Metabolites identified in human breast milk at the three-month study visit

Breast milk was expressed in the morning by healthy, exclusively breastfeeding mothers at the three-month follow-up visit of a vitamin D supplementation trial. The mothers were chosen to include some with sufficient and some with deficient serum vitamin D. The milk was extracted with cold methanol and profiled by untargeted liquid chromatography–tandem mass spectrometry, with compounds named by library matching.

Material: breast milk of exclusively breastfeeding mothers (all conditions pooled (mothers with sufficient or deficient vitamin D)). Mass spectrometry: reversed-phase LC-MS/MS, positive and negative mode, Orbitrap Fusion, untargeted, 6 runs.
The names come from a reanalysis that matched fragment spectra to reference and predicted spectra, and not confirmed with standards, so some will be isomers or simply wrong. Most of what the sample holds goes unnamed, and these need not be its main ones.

Choline: identified in 6 of 6 runs; Pantothenic acid: identified in 6 of 6 runs; Phosphocholine: identified in 6 of 6 runs; Glutamic acid: identified in 5 of 6 runs; CAR 2:0: identified in 3 of 6 runs; N6-Succinyladenosine: identified in 3 of 6 runs; Histidine: identified in 2 of 6 runs.

Choline and phosphocholine were both identified, consistent with milk being a major source of choline for the infant. Acetylcarnitine (CAR 2:0), pantothenic acid, glutamic acid, histidine and N6-succinyladenosine make up the rest of this short list.